**pmpca, Mitochondrial-processing peptidase subunit alpha in Danio rerio [Q5U3T6]**

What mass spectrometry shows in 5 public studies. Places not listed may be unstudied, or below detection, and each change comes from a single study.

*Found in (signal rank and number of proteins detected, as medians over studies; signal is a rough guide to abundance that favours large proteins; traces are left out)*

- ventricle [rank 930 of 5000 (1 study)]
- atrium [rank 1300 of 5300 (1 study)]
- PAC2 cells [rank 1800 of 6400 (1 study)]
- larval trunk [rank 2000 of 5700 (1 study)]
- liver [rank 1900 of 5200 (1 study)]
- larva [rank 2600 of 6000 (1 study)]

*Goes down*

- day 18 (early stationary phase) vs day 7 (mid-exponential phase), in zebrafish PAC2 embryonic cell line cultured cells: 1.6-fold (n=3)